== LOC107933119 Peptidyl-prolyl cis-trans isomerase in Gossypium hirsutum ==

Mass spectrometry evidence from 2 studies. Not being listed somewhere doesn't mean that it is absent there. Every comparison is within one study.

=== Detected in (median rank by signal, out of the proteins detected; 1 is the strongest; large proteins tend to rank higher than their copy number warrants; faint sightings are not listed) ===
* pollen, tetrad stage; rank 170 of 4400 (1 study)
* pollen, uninucleate microspore stage; rank 270 of 4400 (1 study)
* pollen; rank 360 of 810 (1 study)
* leaf; rank 720 of 3000 (1 study)
* mature pollen; rank 970 of 4400 (1 study)
* pollen, binucleate microspore stage; rank 1200 of 4500 (1 study)
* anther; rank 1900 of 3100 (1 study)